XP_020950991.1 TAR DNA-binding protein 43, Sus scrofa

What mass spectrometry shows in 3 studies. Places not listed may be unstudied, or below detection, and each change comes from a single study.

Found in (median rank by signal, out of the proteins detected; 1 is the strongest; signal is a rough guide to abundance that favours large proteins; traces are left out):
muscle satellite cells: #680 of 2700 (1 study)
heart: #1000 of 1700 (1 study)
skeletal muscle: #1100 of 1800 (2 studies, 990 to 1200)
skeletal muscle (thigh): #1100 of 1700 (1 study)